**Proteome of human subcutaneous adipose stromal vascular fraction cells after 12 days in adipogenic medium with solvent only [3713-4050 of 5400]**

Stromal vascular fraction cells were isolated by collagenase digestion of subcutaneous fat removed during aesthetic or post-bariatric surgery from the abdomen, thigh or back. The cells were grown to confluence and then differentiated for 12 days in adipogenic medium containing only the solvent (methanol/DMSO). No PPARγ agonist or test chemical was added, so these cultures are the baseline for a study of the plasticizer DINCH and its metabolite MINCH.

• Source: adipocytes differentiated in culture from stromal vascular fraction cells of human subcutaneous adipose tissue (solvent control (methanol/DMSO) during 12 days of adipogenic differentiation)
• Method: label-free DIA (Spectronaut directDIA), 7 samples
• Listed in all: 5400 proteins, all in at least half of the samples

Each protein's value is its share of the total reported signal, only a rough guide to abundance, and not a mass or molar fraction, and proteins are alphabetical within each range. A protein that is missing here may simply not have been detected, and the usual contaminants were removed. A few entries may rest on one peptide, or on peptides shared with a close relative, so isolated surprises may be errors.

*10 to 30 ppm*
• AARS2
• ABCB10
• ABI2
• ACAA1
• ACAD11
• ACOT8
• ACP5
• ADAM17
• ADAM9
• ADAMTS1
• ADI1
• AIG1
• ALG12
• AMPD3
• AMPH
• ANAPC1
• ANAPC7
• ANKRD28
• AP5Z1
• APLP2
• ARFGEF2
• ARID1A
• ARL15
• ARL6IP1
• ARPIN
• ATG101
• ATG5
• ATL1
• ATP9A
• AUP1
• B3GAT3
• BAHCC1
• BCCIP
• BCKDHA
• BCL9L
• BCS1L
• BMP2K
• BRIX1
• C1R
• CALCOCO1
• CAPN5
• CARMIL3
• CASP8
• CASTOR2
• CAV2
• CBLB
• CBR4
• CBX5
• CCDC134
• CCDC25
• CD46
• CDC42EP2
• CDH5
• CDK9
• CEBPZ
• CHCHD1
• CHERP
• CIAO2B
• CLDN11
• CLDN5
• CNPY3
• COA3
• COA7
• COG4
• COL8A1
• COLGALT2
• COMMD3
• CPM
• CRELD1
• CRELD2
• CSF1
• CTPS2
• CUL7
• CWC27
• CYBB
• DBR1
• DCTN6
• DCUN1D1
• DDX47
• DEGS1
• DHTKD1
• DIS3
• DNAAF5
• DNAJC1
• DNAJC17
• DOCK6
• DSP
• DTNBP1
• DUS3L
• EARS2
• EDEM3
• EIF2B2
• EIF2D
• EIF2S3B
• ELAC2
• ELAPOR2
• ELP1
• EML1
• EPHA2
• ERG28
• EXOC8
• EXOSC4
• EXOSC6
• FAM20B
• FAM91A1
• FBXO38
• FER
• FIP1L1
• FITM2
• FLYWCH2
• FN3KRP
• FYTTD1
• GADD45GIP1
• GEMIN5
• GID8
• GIGYF2
• GIPC3
• GIT1
• GNAO1
• GOLM1
• GPAM
• GPHN
• GRWD1
• GSK3A
• GTF2A1
• HAT1
• HGF
• HGH1
• HIBCH
• HLA-DRB1
• HMBS
• HNRNPLL
• HOMER3
• HPS3
• IFIT1
• IL4I1
• INPP1
• INPPL1
• IPO13
• IQGAP2
• IRAG1
• ISOC1
• ISOC2
• ITGAX
• ITPRIPL2
• JAK2
• KCTD10
• LARP4B
• LAS1L
• LETMD1
• LPIN1
• LRP10
• LRRC8A
• MALT1
• MAN1A1
• MAN1A2
• MAOB
• MAPK14
• MAPK9
• MCM3
• MCM4
• MCM5
• MCRIP1
• MED1
• MFF
• MFN1
• MGMT
• MGP
• MIA2
• MICALL2
• MOB2
• MRPL27
• MRPL35
• MRPL55
• MRPL9
• MRPS31
• MSMO1
• MT-ND5
• MTOR
• NAA20
• NBN
• NCDN
• NCS1
• NDUFA11
• NDUFAF4
• NDUFB5
• NDUFS4
• NEDD4
• NF1
• NFKB2
• NHERF1
• NIF3L1
• NLRX1
• NMNAT1
• NOLC1
• NOVA1
• NSMAF
• NUDT18
• NUDT19
• NUDT2
• NUDT9
• NUMA1
• OAS2
• OCIAD1
• OGFOD3
• OPTN
• OS9
• OSBPL10
• OSBPL3
• PAAF1
• PDF
• PDS5B
• PEX11B
• PEX14
• PHKB
• PHYHD1
• PHYKPL
• PIEZO1
• PIGG
• PIK3CA
• PIP4K2B
• PLEKHA2
• PLIN4
• PLRG1
• PLXNA1
• PNO1
• POLD2
• POLR1D
• POMT2
• PPIP5K2
• PPM1G
• PPOX
• PPWD1
• PRKCD
• PRPF38B
• PRPSAP1
• PRPSAP2
• PTDSS1
• PTEN
• PTGES2
• PTPRS
• PTRH1
• PUM2
• PXK
• RAB11FIP5
• RAB33A
• RAB33B
• RAD21
• RANBP9
• RBM10
• RBM26
• RBM27
• RBP1
• RECK
• RIDA
• RILPL1
• RNF123
• RNF25
• RPAP3
• RPL22L1
• RPL26L1
• RPL37
• RPP30
• RRM2B
• RTL8C
• RWDD4
• SCRN3
• SCUBE3
• SDHC
• SEL1L2
• SENP3
• SEPTIN6
• SESTD1
• SETD3
• SIL1
• SIRT2
• SLC25A52
• SLC29A3
• SLC39A1
• SLMAP
• SMG9
• SMPD4
• SNW1
• SNX30
• SNX7
• SOS1
• SP100
• SPP2
• SPTLC2
• SRGAP1
• SSH1
• STAT5B
• STK4
• STX6
• SUMF1
• SUOX
• SUPT6H
• SYNC
• TAB1
• TBK1
• TCF25
• TGFBR2
• THBS4
• THOC2
• THUMPD3
• THYN1
• TIMM50
• TMED8
• TMEM160
• TMEM201
• TMEM41A
• TMEM63A
• TNXB
• TP53BP2
• TRAM2
• TRIM47
• TRIM56
• TSC2
• TTC39C
• TTC9C
• TUBB2B
• TUBGCP2
• TXNIP
• UBE2G1
• UBQLN4
• UNC5B
• UPP1
• UTP4
• UXT
• VPS33B
• VPS51
• WDR11
• WDR13
• XXYLT1
• YIPF2
• YME1L1
• ZNF326
• ZZEF1